## Pseudomonas putida cheA Histidine kinase [Q88EW4]

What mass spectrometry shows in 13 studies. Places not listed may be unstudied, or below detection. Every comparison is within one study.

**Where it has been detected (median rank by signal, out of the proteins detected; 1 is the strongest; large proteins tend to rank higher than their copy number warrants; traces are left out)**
• cultured cells	no. 540 of 2000 (12 studies, middle half 460 to 700)

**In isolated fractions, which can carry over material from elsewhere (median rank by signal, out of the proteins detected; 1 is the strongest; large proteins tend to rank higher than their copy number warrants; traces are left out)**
• cultured cells, membranes	no. 330 of 2400 (1 study)

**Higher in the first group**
• membrane-enriched fraction of cultured Pseudomonas putida BIRD-1 ΔaepXVW mutant cells; 2-aminoethylphosphonate as sole phosphorus source vs low phosphate: 1.9-fold (n=3)
• Pseudomonas putida KT2440 isoprenol-producing CRISPRi strains; CRISPRi of PP_0813, PP_1769, PP_4189 vs control strain: 1.7-fold (n=3)

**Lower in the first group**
• engineered Pseudomonas putida KT2440 strain 2162 cells; fleQ deletion vs parent strain: quantified only in parent 2162 (n=4)
• Pseudomonas putida KT2440 strain HGL0496 cultured in M9 glucose medium; isoprenol vs no isoprenol: 2.1-fold (n=3)
• Pseudomonas putida KT2440 strain HGL0500 cultured in M9 glucose medium; isoprenol vs no isoprenol: 1.9-fold (n=3)
• Pseudomonas putida KT2440 strain HGL0638 cultured in M9 glucose medium; isoprenol vs no isoprenol: 1.9-fold (n=3)
• Pseudomonas putida KT2440 strain HGL0640 cultured in M9 glucose medium; isoprenol vs no isoprenol: 1.7-fold (n=3)
• Pseudomonas putida KT2440 engineered strain 2595; 24 h vs 8 h in deepwell plates: 2.2-fold (n=3)
• Pseudomonas putida KT2440 engineered strain 2595; 48 h vs 8 h in deepwell plates: 2.4-fold (n=3)
• Pseudomonas putida KT2440 engineered strain 2595; 24 h vs 8 h in tubes: 1.9-fold (n=3)
• Pseudomonas putida KT2440 engineered strain 2595; 48 h vs 8 h in tubes: 3.2-fold (n=3)